== Chlamydomonas reinhardtii CHLRE_17g737050v5, Rab-GAP TBC domain-containing protein ==

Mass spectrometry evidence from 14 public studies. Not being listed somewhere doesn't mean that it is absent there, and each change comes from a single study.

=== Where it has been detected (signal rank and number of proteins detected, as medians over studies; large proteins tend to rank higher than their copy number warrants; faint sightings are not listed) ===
- cultured cells [no. 1400 of 2800 (13 studies, middle half 1100 to 1600)]

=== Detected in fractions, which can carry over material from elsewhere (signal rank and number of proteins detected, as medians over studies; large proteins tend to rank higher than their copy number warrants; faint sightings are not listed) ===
- cultured cells, thylakoids [no. 530 of 2200 (1 study)]

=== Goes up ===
- high light for 24 h vs normal light — Chlamydomonas reinhardtii cells grown photoautotrophically in TP medium (strains CC-124, CC-125 and CC-4375 IFT46::YFP) — 3.3× (n=12)
- very low CO2 (24 h) vs high CO2, in wild type — Chlamydomonas reinhardtii CC-4349 cells grown photoautotrophically — 1.6× (n=6)

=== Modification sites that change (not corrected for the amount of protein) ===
- S281 phosphorylation (CHLRE_17g737050v5): high light for 24 h vs normal light — Chlamydomonas reinhardtii cells grown photoautotrophically in TP medium (strains CC-124, CC-125 and CC-4375 IFT46::YFP) — 3.9× higher (n=12)